A0A147BW46 Putative salivary kunitz domain protein in Ixodes ricinus

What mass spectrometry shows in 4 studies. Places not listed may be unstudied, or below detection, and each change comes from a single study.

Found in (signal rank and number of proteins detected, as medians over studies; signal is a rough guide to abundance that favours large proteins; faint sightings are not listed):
- midgut	rank 150 of 810 (4 studies, 76 to 240)

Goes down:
- midgut of Ixodes ricinus nymphs; two days of feeding vs unfed: 11-fold (n=3)
- midgut of Ixodes ricinus nymphs; fully fed vs unfed: 11-fold (n=3)
- midgut of adult female Ixodes ricinus ticks; 1 day of feeding vs unfed: 1.6-fold (n=3)
- midgut of adult female Ixodes ricinus ticks; 3 days of feeding vs unfed: 11-fold (n=3)
- midgut of adult female Ixodes ricinus ticks; 11 days after detachment vs unfed: 20-fold (n=3)